Mus musculus Trex2 – Three prime repair exonuclease 2

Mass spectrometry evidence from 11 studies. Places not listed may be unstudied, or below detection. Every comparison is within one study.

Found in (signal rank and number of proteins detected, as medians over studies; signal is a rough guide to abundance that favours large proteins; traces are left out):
- saliva; #390 of 2700 (1 study)
- paw skin; #990 of 6900 (2 studies, 880 to 1100)
- tear fluid; #560 of 1300 (2 studies, 420 to 700)
- skin; #1200 of 5500 (2 studies, 950 to 1500)
- forepaw; #1300 of 3500 (1 study)
- back skin; #1900 of 3600 (1 study)
- stomach; #4100 of 7700 (3 studies, 3600 to 4300)

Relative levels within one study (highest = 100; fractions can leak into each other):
- paw skin 100

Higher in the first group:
- back skin of adult mice; imiquimod with vehicle gel vs vehicle gel only: 5.2× (n=6)

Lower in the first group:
- back skin of adult mice; cligosiban vs vehicle gel, both with imiquimod: 1.5× (n=6)
- tears of adult female mice; corneal abrasion (18 h) vs basal, in Pax6+/+ mice: 2.2× (n=5)
- tears of adult female mice; corneal abrasion (18 h) vs basal, in Pax6+/- mutant mice: 1.6× (n=5)
- tears of adult male mice; corneal abrasion (18 h) vs basal, in Pax6+/- mutant mice: 1.8× (n=5)